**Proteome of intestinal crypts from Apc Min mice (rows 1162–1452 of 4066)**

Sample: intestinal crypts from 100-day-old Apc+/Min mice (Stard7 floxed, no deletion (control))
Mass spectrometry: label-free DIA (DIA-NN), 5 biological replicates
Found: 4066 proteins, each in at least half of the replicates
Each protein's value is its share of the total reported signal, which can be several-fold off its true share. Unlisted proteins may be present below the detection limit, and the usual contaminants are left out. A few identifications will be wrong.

Tgm2, Protein-glutamine gamma-glutamyltransferase 2: 90 ppm
Nfs1, Cysteine desulfurase: 89 ppm
Ndufb9, NADH dehydrogenase [ubiquinone] 1 beta subcomplex subunit 9: 89 ppm
Ca2, Carbonic anhydrase 2: 89 ppm
Macf1, Microtubule-actin cross-linking factor 1, isoforms 1/2/3/4: 89 ppm
Dnajb11, DnaJ homolog subfamily B member 11: 89 ppm
Lonp1, Lon protease homolog, mitochondrial: 89 ppm
Coq6, Ubiquinone biosynthesis monooxygenase COQ6, mitochondrial: 89 ppm
Phldb1, Pleckstrin homology-like domain family B member 1: 89 ppm
Myef2, Myelin expression factor 2: 89 ppm
Atg3, Ubiquitin-like-conjugating enzyme ATG3: 89 ppm
Dusp3, Dual specificity protein phosphatase 3: 89 ppm
Phb2, Prohibitin-2: 89 ppm
Llgl2, LLGL scribble cell polarity complex component 2: 88 ppm
Stk39, STE20/SPS1-related proline-alanine-rich protein kinase: 88 ppm
Cherp, Calcium homeostasis endoplasmic reticulum protein: 88 ppm
Sub1, Activated RNA polymerase II transcriptional coactivator p15: 88 ppm
Cc2d1a, Coiled-coil and C2 domain-containing protein 1A: 88 ppm
Cox16, Cytochrome c oxidase assembly protein COX16 homolog, mitochondrial: 88 ppm
Adk, Adenosine kinase: 88 ppm
Fdxr, NADPH:adrenodoxin oxidoreductase, mitochondrial: 87 ppm
Rnf114, E3 ubiquitin-protein ligase RNF114: 87 ppm
Gne, Bifunctional UDP-N-acetylglucosamine 2-epimerase/N-acetylmannosamine kinase: 87 ppm
Pmm1/Pmm2, Phosphomannomutase 1: 87 ppm
Napg, Gamma-soluble NSF attachment protein: 87 ppm
Suox, Sulfite oxidase, mitochondrial: 87 ppm
Ddx3x, ATP-dependent RNA helicase DDX3X: 87 ppm
Scaf1, Splicing factor, arginine/serine-rich 19: 87 ppm
Mki67, Proliferation marker protein Ki-67: 87 ppm
Cdkn2aip, CDKN2A-interacting protein: 87 ppm
Srp14, Signal recognition particle 14 kDa protein: 87 ppm
Hadh, Hydroxyacyl-coenzyme A dehydrogenase, mitochondrial: 86 ppm
Myo1e, Unconventional myosin-Ie: 86 ppm
Irf2bp2, Interferon regulatory factor 2-binding protein 2: 86 ppm
Cfl2, Cofilin-2: 86 ppm
Tppp3, Tubulin polymerization-promoting protein family member 3: 86 ppm
Qdpr, Dihydropteridine reductase: 86 ppm
Tardbp, TAR DNA-binding protein 43: 86 ppm
Vta1, Vacuolar protein sorting-associated protein VTA1 homolog: 86 ppm
Tmsb10, Thymosin beta-10: 86 ppm
Vwa8, von Willebrand factor A domain-containing protein 8: 86 ppm
Prkcd, Protein kinase C delta type: 86 ppm
Steap3, Metalloreductase STEAP3: 86 ppm
Dnaja3, DnaJ homolog subfamily A member 3, mitochondrial: 85 ppm
Cyp2c55, Cytochrome P450 2C55: 85 ppm
Prkaa1, 5'-AMP-activated protein kinase catalytic subunit alpha-1: 85 ppm
Nlrp6, NACHT, LRR and PYD domains-containing protein 6: 85 ppm
Tpm2, Tropomyosin beta chain: 85 ppm
Ppp1r12c, Protein phosphatase 1 regulatory subunit 12C: 85 ppm
Ctcf, Transcriptional repressor CTCF: 85 ppm
Prpf6, Pre-mRNA-processing factor 6: 85 ppm
Dap, Death-associated protein 1: 85 ppm
Clint1, Clathrin interactor 1: 85 ppm
Mdp1, Magnesium-dependent phosphatase 1: 85 ppm
Scaf11, SR-related CTD-associated factor 11: 84 ppm
Smarcc2, SWI/SNF complex subunit SMARCC2: 84 ppm
Tradd, Tumor necrosis factor receptor type 1-associated DEATH domain protein: 84 ppm
Apeh, Acylamino-acid-releasing enzyme: 84 ppm
Tamm41, Phosphatidate cytidylyltransferase, mitochondrial: 84 ppm
Parp1, Poly [ADP-ribose] polymerase: 84 ppm
Sipa1l3, Signal-induced proliferation-associated 1-like protein 3: 84 ppm
Myg1, MYG1 exonuclease: 84 ppm
Mybbp1a, Myb-binding protein 1A: 84 ppm
Ufd1, Ubiquitin recognition factor in ER-associated degradation protein 1: 84 ppm
Smarce1, SWI/SNF-related matrix-associated actin-dependent regulator of chromatin subfamily E member 1: 84 ppm
Acp6, Lysophosphatidic acid phosphatase type 6: 83 ppm
Rps24, Small ribosomal subunit protein eS24: 83 ppm
Trappc8, Trafficking protein particle complex 8: 83 ppm
Hgfac, Hepatocyte growth factor activator serine protease: 83 ppm
Chmp1b2, Charged multivesicular body protein 1B2: 83 ppm
Cs, Citrate synthase, mitochondrial: 83 ppm
Arfgap2, ADP-ribosylation factor GTPase-activating protein 2: 83 ppm
Gss, Glutathione synthetase: 83 ppm
Pcyt1a, Choline-phosphate cytidylyltransferase A: 83 ppm
Luzp1, Leucine zipper protein 1: 83 ppm
Lsm12, Protein LSM12: 82 ppm
Exosc1, Exosome complex component CSL4: 82 ppm
Psmf1, Proteasome inhibitor PI31 subunit: 82 ppm
Trip4, Activating signal cointegrator 1: 82 ppm
Atxn2l, Ataxin-2-like protein: 82 ppm
Pura, Transcriptional activator protein Pur-alpha: 82 ppm
Ywhab, 14-3-3 protein beta/alpha: 82 ppm
Chmp2a, Charged multivesicular body protein 2a: 82 ppm
Zfx, Zinc finger X-chromosomal protein: 82 ppm
Yars1, Tyrosine--tRNA ligase, cytoplasmic: 82 ppm
Afg3l2, Mitochondrial inner membrane m-AAA protease component AFG3L2: 82 ppm
Snap29, Synaptosomal-associated protein 29: 81 ppm
Ggh, Gamma-glutamyl hydrolase: 81 ppm
Pcbd1, Pterin-4-alpha-carbinolamine dehydratase: 81 ppm
Mthfd1, C-1-tetrahydrofolate synthase, cytoplasmic: 81 ppm
Pfdn6, Prefoldin subunit 6: 81 ppm
Tjp1, Tight junction protein 1: 81 ppm
Chchd2, Coiled-coil-helix-coiled-coil-helix domain-containing protein 2: 81 ppm
Gusb, Beta-glucuronidase: 81 ppm
Ywhaq, 14-3-3 protein theta: 81 ppm
Prpf19, Pre-mRNA-processing factor 19: 80 ppm
Smc3, Structural maintenance of chromosomes protein 3: 80 ppm
Rnaset2a/Rnaset2b, Ribonuclease T2-A: 80 ppm
Mrpl9, Large ribosomal subunit protein bL9m: 80 ppm
Pgp, Glycerol-3-phosphate phosphatase: 80 ppm
Bach1, Transcription regulator protein BACH1: 80 ppm
Synpo2, Synaptopodin-2: 80 ppm
Osbp, Oxysterol-binding protein 1: 79 ppm
Atp6v1e1, V-type proton ATPase subunit E 1: 79 ppm
Ces2c, Acylcarnitine hydrolase: 79 ppm
Impa1, Inositol monophosphatase 1: 79 ppm
Ahctf1, Protein ELYS: 79 ppm
Mydgf, Myeloid-derived growth factor: 78 ppm
Polr2i, DNA-directed RNA polymerase II subunit RPB9: 78 ppm
Asph, Aspartyl/asparaginyl beta-hydroxylase: 78 ppm
Mcm6, DNA replication licensing factor MCM6: 78 ppm
Ak1, Adenylate kinase isoenzyme 1: 78 ppm
Marcks, Myristoylated alanine-rich C-kinase substrate: 78 ppm
Rbm7, RNA-binding protein 7: 78 ppm
Hnf1a, Hepatocyte nuclear factor 1-alpha: 78 ppm
Bub3, Mitotic checkpoint protein BUB3: 78 ppm
Gstt1, Glutathione S-transferase theta-1: 78 ppm
Rbm42, RNA-binding protein 42: 77 ppm
Cobl, Protein cordon-bleu: 77 ppm
Gimap4, GTPase IMAP family member 4: 77 ppm
Papss1, Bifunctional 3'-phosphoadenosine 5'-phosphosulfate synthase 1: 77 ppm
Cnn1, Calponin-1: 77 ppm
Atp5mj, ATP synthase F(0) complex subunit j, mitochondrial: 77 ppm
Lrpprc, Leucine-rich PPR motif-containing protein, mitochondrial: 77 ppm
Coa5, Cytochrome c oxidase assembly factor 5: 77 ppm
Nono, Non-POU domain-containing octamer-binding protein: 77 ppm
Slc25a12, Electrogenic aspartate/glutamate antiporter SLC25A12, mitochondrial: 77 ppm
Amt, Aminomethyltransferase, mitochondrial: 77 ppm
Pten, Phosphatidylinositol 3,4,5-trisphosphate 3-phosphatase and dual-specificity protein phosphatase PTEN: 77 ppm
Anxa11, Annexin A11: 77 ppm
Tial1, Nucleolysin TIAR: 77 ppm
Mlph, Melanophilin: 76 ppm
Qsox1, Sulfhydryl oxidase 1: 76 ppm
Shtn1, Shootin-1: 76 ppm
Cmpk2, UMP-CMP kinase 2, mitochondrial: 76 ppm
Tcof1, Treacle protein: 76 ppm
Rac1, Ras-related C3 botulinum toxin substrate 1: 76 ppm
Mrpl53, Large ribosomal subunit protein mL53: 76 ppm
Fam110c, Protein FAM110C: 76 ppm
Igf2r, Cation-independent mannose-6-phosphate receptor: 76 ppm
Gins3, DNA replication complex GINS protein PSF3: 76 ppm
Nmral1, NmrA-like family domain-containing protein 1: 76 ppm
Adgrg7, Adhesion G-protein coupled receptor G7: 76 ppm
Fen1, Flap endonuclease 1: 76 ppm
Sf1, Splicing factor 1: 75 ppm
Emd, Emerin: 75 ppm
Arhgap27, Rho GTPase-activating protein 27: 75 ppm
Stub1, E3 ubiquitin-protein ligase CHIP: 75 ppm
Plekha6, Pleckstrin homology domain-containing family A member 6: 75 ppm
Snrpa1, U2 small nuclear ribonucleoprotein A': 75 ppm
B4galnt2, Beta-1,4 N-acetylgalactosaminyltransferase 2: 75 ppm
Preb, Guanine nucleotide-exchange factor SEC12: 75 ppm
Agfg1, Arf-GAP domain and FG repeat-containing protein 1: 74 ppm
Ca9, Carbonic anhydrase 9: 74 ppm
Pycard, Apoptosis-associated speck-like protein containing a CARD: 74 ppm
Cyp51a1, Lanosterol 14-alpha demethylase: 74 ppm
Fga, Fibrinogen alpha chain: 74 ppm
Ddx19a, ATP-dependent RNA helicase DDX19A: 74 ppm
Asns, Asparagine synthetase [glutamine-hydrolyzing]: 74 ppm
Sema4b, Semaphorin-4B: 74 ppm
Larp1, La-related protein 1: 74 ppm
Nsf, Vesicle-fusing ATPase: 74 ppm
Ccdc22, Coiled-coil domain-containing protein 22: 74 ppm
Pkp1, Plakophilin-1: 73 ppm
Use1, Vesicle transport protein USE1: 73 ppm
Larp4, La-related protein 4: 73 ppm
Arl3, ADP-ribosylation factor-like protein 3: 73 ppm
Efnb1, Ephrin-B1: 73 ppm
Samhd1, Deoxynucleoside triphosphate triphosphohydrolase SAMHD1: 73 ppm
Rab7a, Ras-related protein Rab-7a: 73 ppm
Tmed10, Transmembrane emp24 domain-containing protein 10: 73 ppm
Hcfc1, Host cell factor 1: 73 ppm
Nmt1, Glycylpeptide N-tetradecanoyltransferase 1: 72 ppm
Dpy30, Protein dpy-30 homolog: 72 ppm
Pde3a, cGMP-inhibited 3',5'-cyclic phosphodiesterase 3A: 72 ppm
Prkaca/Prkacb, cAMP-dependent protein kinase catalytic subunit alpha: 72 ppm
Clic1, Chloride intracellular channel protein 1: 72 ppm
St6galnac6, Alpha-N-acetylgalactosaminide alpha-2,6-sialyltransferase 6: 72 ppm
Nfkb2, Nuclear factor NF-kappa-B p100 subunit: 72 ppm
B4galnt1, Beta-1,4 N-acetylgalactosaminyltransferase 1: 72 ppm
Hrg, Histidine-rich glycoprotein: 72 ppm
Ctps2, CTP synthase 2: 72 ppm
Selenoh, Selenoprotein H: 72 ppm
Acsf2, Medium-chain acyl-CoA ligase ACSF2, mitochondrial: 71 ppm
Eif4g1, Eukaryotic translation initiation factor 4 gamma 1: 71 ppm
Hook2, Protein Hook homolog 2: 71 ppm
Mrpl27, Large ribosomal subunit protein bL27m: 71 ppm
Pard6b, Partitioning defective 6 homolog beta: 71 ppm
Pgk2/Pgk1, Phosphoglycerate kinase 2: 71 ppm
Vwa5a, von Willebrand factor A domain-containing protein 5A: 71 ppm
Srbd1, S1 RNA-binding domain-containing protein 1: 71 ppm
Sh3glb2, Endophilin-B2: 71 ppm
Duox2, NAD(P)H oxidase (H(2)O(2)-forming): 71 ppm
Caprin1, Caprin-1: 71 ppm
H2ac20/Hist2h2aa1, Histone H2A type 2-C: 71 ppm
Luc7l2, Putative RNA-binding protein Luc7-like 2: 71 ppm
Tmem30a, Cell cycle control protein 50A: 70 ppm
Cyb5a, Cytochrome b5: 70 ppm
Mrpl19, Large ribosomal subunit protein bL19m: 70 ppm
Ccs, Copper chaperone for superoxide dismutase: 70 ppm
Sptlc1, Serine palmitoyltransferase 1: 70 ppm
Mrpl18, Large ribosomal subunit protein uL18m: 70 ppm
Lrpap1, Alpha-2-macroglobulin receptor-associated protein: 70 ppm
Ppm1a, Protein phosphatase 1A: 70 ppm
Ubqln2, Ubiquilin-2: 69 ppm
Igf2bp2, Insulin-like growth factor 2 mRNA-binding protein 2: 69 ppm
Ccl6, C-C motif chemokine 6: 69 ppm
Gpc4, Glypican-4: 69 ppm
Prdx3, Thioredoxin-dependent peroxide reductase, mitochondrial: 69 ppm
Cyfip1, Cytoplasmic FMR1-interacting protein 1: 69 ppm
Actn3/Actn4/Actn1/…, Alpha-actinin-3: 69 ppm
Ss18, Protein SSXT: 69 ppm
Rhoc/Rhoa, Rho-related GTP-binding protein RhoC: 69 ppm
Camk1d, Calcium/calmodulin-dependent protein kinase type 1D: 69 ppm
Prpf3, U4/U6 small nuclear ribonucleoprotein Prp3: 69 ppm
Vcpip1, Deubiquitinating protein VCPIP1: 69 ppm
Polr2l, DNA-directed RNA polymerases I, II, and III subunit RPABC5: 69 ppm
Oas1a, 2'-5'-oligoadenylate synthase 1A: 69 ppm
Cat, Catalase: 69 ppm
Nup214, Nuclear pore complex protein Nup214: 69 ppm
Lbr, Delta(14)-sterol reductase LBR: 69 ppm
Tom1l2, TOM1-like protein 2: 69 ppm
Plxnb2, Plexin-B2: 68 ppm
Hexb, Beta-hexosaminidase subunit beta: 68 ppm
Bacc1, BPTF-associated chromatin complex component 1: 68 ppm
Frg1, Protein FRG1: 68 ppm
Igkv12-41, Immunoglobulin kappa chain variable 12-41: 68 ppm
Sorbs1, Sorbin and SH3 domain-containing protein 1: 68 ppm
Lsm3, U6 snRNA-associated Sm-like protein LSm3: 67 ppm
Dkc1, H/ACA ribonucleoprotein complex subunit DKC1: 67 ppm
U2af2, Splicing factor U2AF 65 kDa subunit: 67 ppm
Map2k4, Dual specificity mitogen-activated protein kinase kinase 4: 67 ppm
Pacsin2, Protein kinase C and casein kinase substrate in neurons protein 2: 67 ppm
Vmac, Vimentin-type intermediate filament-associated coiled-coil protein: 67 ppm
Slc4a7, Sodium bicarbonate cotransporter 3: 67 ppm
Smtn, Smoothelin: 67 ppm
Tbcc, Tubulin-specific chaperone C: 67 ppm
Sec24c, Sec24-related gene family, member C (S. cerevisiae): 67 ppm
Ces1, Liver carboxylesterase 1: 67 ppm
Uhrf1, E3 ubiquitin-protein ligase UHRF1: 67 ppm
Mrpl23, Large ribosomal subunit protein uL23m: 67 ppm
Ptms, Parathymosin: 67 ppm
Eps8l2, Epidermal growth factor receptor kinase substrate 8-like protein 2: 67 ppm
Eif3i, Eukaryotic translation initiation factor 3 subunit I: 66 ppm
Dnajb6, DnaJ homolog subfamily B member 6: 66 ppm
Lyrm7, Complex III assembly factor LYRM7: 66 ppm
Dnajc3, DnaJ homolog subfamily C member 3: 66 ppm
Crk, Adapter molecule crk: 66 ppm
Cdv3, Protein CDV3: 66 ppm
Foxk1, Forkhead box protein K1: 66 ppm
Mrpl22, Large ribosomal subunit protein uL22m: 66 ppm
Edf1, Endothelial differentiation-related factor 1: 66 ppm
Eea1, Early endosome antigen 1: 66 ppm
Rbm10, RNA-binding protein 10: 66 ppm
Ambp, Protein AMBP: 66 ppm
Hexim1, Protein HEXIM1: 66 ppm
Mrpl46, Large ribosomal subunit protein mL46: 66 ppm
Ddx46, Probable ATP-dependent RNA helicase DDX46: 65 ppm
Lzts2, Leucine zipper putative tumor suppressor 2: 65 ppm
Cd74, H-2 class II histocompatibility antigen gamma chain: 65 ppm
Hars1, Histidine--tRNA ligase, cytoplasmic: 65 ppm
Ufl1, E3 UFM1-protein ligase 1: 65 ppm
Ppm1g, Protein phosphatase 1G: 65 ppm
Atp6v1h, V-type proton ATPase subunit H: 65 ppm
Pnpo, Pyridoxine-5'-phosphate oxidase: 65 ppm
Uba1, Ubiquitin-like modifier-activating enzyme 1: 65 ppm
Gpt, Alanine aminotransferase 1: 65 ppm
Arfip2, Arfaptin-2: 65 ppm
Uqcc3, Ubiquinol-cytochrome-c reductase complex assembly factor 3: 64 ppm
Ranbp2, E3 SUMO-protein ligase RanBP2: 64 ppm
Selenom, Selenoprotein M: 64 ppm
Gcc2, GRIP and coiled-coil domain-containing protein 2: 64 ppm
Smad4, Mothers against decapentaplegic homolog 4: 64 ppm
Tsg101, Tumor susceptibility gene 101 protein: 64 ppm
Atp2b1, Plasma membrane calcium-transporting ATPase 1: 64 ppm
Mogs, Mannosyl-oligosaccharide glucosidase: 64 ppm
Pin1, Peptidyl-prolyl cis-trans isomerase NIMA-interacting 1: 64 ppm
Mrpl13, Large ribosomal subunit protein uL13m: 63 ppm
Pygb, Glycogen phosphorylase, brain form: 63 ppm
Etf1, Eukaryotic peptide chain release factor subunit 1: 63 ppm
Ndufa10, NADH dehydrogenase [ubiquinone] 1 alpha subcomplex subunit 10, mitochondrial: 63 ppm
Htatsf1, 17S U2 SnRNP complex component HTATSF1: 63 ppm
Clmn, Calmin: 63 ppm
Pcmt1, Protein-L-isoaspartate(D-aspartate) O-methyltransferase: 63 ppm
Slain2, SLAIN motif-containing protein 2: 63 ppm
Ints12, Integrator complex subunit 12: 63 ppm
Nedd4, E3 ubiquitin-protein ligase NEDD4: 63 ppm
Nup155, Nuclear pore complex protein Nup155: 63 ppm
Anxa6, Annexin A6: 63 ppm
Srsf9, Serine/arginine-rich splicing factor 9: 63 ppm
Slc9a1, Sodium/hydrogen exchanger 1: 63 ppm